## Uridine kinase (udk), Myxococcus xanthus

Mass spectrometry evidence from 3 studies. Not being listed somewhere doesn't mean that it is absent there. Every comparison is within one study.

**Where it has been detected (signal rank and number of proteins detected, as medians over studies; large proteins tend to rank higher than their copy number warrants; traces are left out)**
cultured cells | no. 1700 of 4300 (3 studies, 1300 to 2400)

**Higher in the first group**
exponentially growing suspension cultures of Myxococcus xanthus DK1622 in CTT medium | ddiA deletion vs wild type | 2.2-fold (n=4)
exponentially growing suspension cultures of Myxococcus xanthus DK1622 in CTT medium | ddiA deletion vs wild type, both treated with mitomycin C for 5 h | 1.9-fold (n=4)